Title: rpoC (DNA-directed RNA polymerase subunit beta'), Akkermansia muciniphila

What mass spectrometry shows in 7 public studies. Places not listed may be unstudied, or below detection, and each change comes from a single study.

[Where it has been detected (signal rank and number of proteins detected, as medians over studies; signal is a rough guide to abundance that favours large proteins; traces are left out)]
cultured cells; rank 13 of 1300 (5 studies, 2 to 180)
feces (Mus musculus with Bacteroides caecimuris with Akkermansia muciniphila); rank 510 of 3900 (1 study)

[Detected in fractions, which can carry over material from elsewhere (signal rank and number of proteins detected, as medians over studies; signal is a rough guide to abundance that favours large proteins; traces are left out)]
cultured cells, extracellular vesicles; rank 73 of 1200 (1 study)
cultured cells, EV-free supernatant; rank 180 of 1000 (1 study)